# Mus musculus Slc17a5 Sialin [Q8BN82]

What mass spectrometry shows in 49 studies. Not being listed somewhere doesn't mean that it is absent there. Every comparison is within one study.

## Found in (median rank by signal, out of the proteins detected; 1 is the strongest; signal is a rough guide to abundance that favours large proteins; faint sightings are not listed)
* small intestine epithelium; rank 2200 of 4900 (1 study)
* N9 microglia; rank 2700 of 6300 (1 study)
* IMG microglial cells; rank 3200 of 7700 (2 studies, 2600 to 3800)
* colon epithelium (Mus musculus with Citrobacter rodentium); rank 3300 of 6300 (1 study)
* liver sinusoidal endothelial cells; rank 3400 of 6500 (1 study)
* bone marrow-derived macrophages; rank 3500 of 6300 (5 studies, 2700 to 5400)
* cultured microglia; rank 3800 of 7000 (1 study)
* kidney; rank 3600 of 6200 (10 studies, middle half 3100 to 4300)
* liver; rank 4100 of 7300 (6 studies, 2900 to 7000)
* colon epithelial cells; rank 4000 of 6800 (1 study)
* MH22a cells; rank 3900 of 6300 (1 study)
* cortical astrocytes; rank 4100 of 6500 (1 study)
* BV-2 cells; rank 4400 of 7100 (2 studies, 4200 to 4600)
* pancreas; rank 4600 of 7400 (2 studies, 4100 to 5100)
* kidney tubules; rank 4300 of 6600 (1 study)
* primary neurons; rank 5600 of 9200 (1 study)
* C2C12 cells; rank 5000 of 7200 (1 study)
* lung; rank 6000 of 9400 (2 studies, 5900 to 6000)
* kidney glomerulus; rank 5800 of 8800 (1 study)
* MIN6 cells; rank 5700 of 8300 (1 study)
* brain; rank 6300 of 9900 (1 study)

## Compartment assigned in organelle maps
* lysosome; E14TG2a cells
* plasma membrane; liver

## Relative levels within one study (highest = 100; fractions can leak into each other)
* kidney 100, liver 55, brain 27
* kidney 100, liver 23, brain 22

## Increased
* primary B cells from mouse lymph nodes; activated vs naive: 4.9× (n=3)
* membrane fraction of bone marrow cells from INR leukemic mice co-cultured with bone marrow endothelial cells; Compound 27 Elovl1 inhibitor (7 days) vs vehicle: 1.7× (n=3)
* lung tissue of mice; bleomycin-induced fibrosis at day 28 vs healthy day 0: 1.5× (n=4)
* cultured primary mouse mast cells; IgE and IL-4 vs untreated: 1.7× (n=4)
* pancreatic islets of female mice; beta-cell Vps41 knockout vs floxed control: 1.9× (n=3)

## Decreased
* splenic CD23+ B cells from mice, purified and stimulated in vitro; TLR9 ligand added vs none, in wild-type B cells stimulated with anti-IgM and anti-CD40: 1.4× (n=4)
* EpCAM+ colonic epithelial cells sorted from distal colon of C57BL/6 mice; wild-type C. rodentium-attached cells (6 dpi) vs uninfected: 1.5× (n=3)
* EpCAM+ colonic epithelial cells sorted from distal colon of C57BL/6 mice; CRM12 C. rodentium-attached cells (6 dpi) vs uninfected: 1.4× (n=3)
* phagosomes isolated from RAW264.7 mouse macrophages; IFN-γ activation vs resting: 2.4× (n=3)

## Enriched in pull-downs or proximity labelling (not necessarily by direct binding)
* anti-HA pull-downs from immortalized mouse embryonic fibroblasts; LysoTag lysosome IP vs mock IP, wild-type VPS35: 25× (n=6)
* anti-HA pull-downs from immortalized mouse embryonic fibroblasts; LysoTag lysosome IP vs mock IP, VPS35 D620N: 50× (n=6)
* anti-HA pull-downs from homozygous VPS35 D620N knock-in mouse embryonic fibroblasts; LysoTag lysosome IP vs mock IP: 13× (n=6)
* lysosome immunoprecipitates from liver of adult mice; LysoTag (L+) lysosome IP vs control (L-) IP: 160× (n=3)
* anti-HA lysosome immunoprecipitates from mouse Neuro-2a neuroblastoma cells; TMEM192-3xHA anti-HA LysoIP vs untagged background, cells without human APOE: 120× (n=3)
* anti-HA lysosome immunoprecipitates from mouse Neuro-2a neuroblastoma cells; TMEM192-3xHA anti-HA LysoIP vs untagged background, cells expressing human APOE3: 14000× (n=3)
* anti-HA lysosome immunoprecipitates from mouse Neuro-2a neuroblastoma cells; TMEM192-3xHA anti-HA LysoIP vs untagged background, cells expressing human APOE4: 27000× (n=3)

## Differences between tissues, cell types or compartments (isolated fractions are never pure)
* Mus musculus; kidney vs brain: 3.7× higher (n=2)
* Mus musculus; kidney vs brain: 4.5× higher (n=2)